Putative ubiquitin-activating enzyme E1 (C4B63_2g786), Trypanosoma cruzi

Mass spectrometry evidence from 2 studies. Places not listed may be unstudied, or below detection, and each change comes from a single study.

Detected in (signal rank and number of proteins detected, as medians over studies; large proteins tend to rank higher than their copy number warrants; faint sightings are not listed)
cultured cells	no. 250 of 3200 (1 study)
cultured cells (Trypanosoma cruzi with Rattus norvegicus)	no. 370 of 3100 (1 study)

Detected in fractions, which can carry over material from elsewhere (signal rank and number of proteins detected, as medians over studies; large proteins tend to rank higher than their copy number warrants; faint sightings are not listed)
cultured cells, soluble fraction	no. 160 of 2000 (1 study)